Splicing factor 3B subunit 4 (EMB2444) in Arabidopsis thaliana

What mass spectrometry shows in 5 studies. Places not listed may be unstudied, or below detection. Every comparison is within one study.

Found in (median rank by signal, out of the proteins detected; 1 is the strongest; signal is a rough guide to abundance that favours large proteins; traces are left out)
  mature pollen: #1800 of 3700 (1 study)
  whole plant: #4900 of 10000 (1 study)

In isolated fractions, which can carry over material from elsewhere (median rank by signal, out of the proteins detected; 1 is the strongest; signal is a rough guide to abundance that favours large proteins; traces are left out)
  leaf nuclei, nuclear extract: #450 of 1600 (1 study)
  seed, polysomes: #1300 of 5300 (1 study)
  seed, monosomes: #1700 of 6300 (1 study)

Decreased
  Cvi-0 vs Col-0, imbibed seeds, monosomal fraction, in seeds of Arabidopsis thaliana accession Cvi-0 vs seeds of Arabidopsis thaliana accession Col-0: 3x (n=3)

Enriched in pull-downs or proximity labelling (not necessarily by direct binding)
  CASP1-TurboID vs plasma membrane TurboID (SYP122), in streptavidin pull-downs from roots of Arabidopsis thaliana seedlings fed biotin: quantified only in CASP1-TurboID (n=3)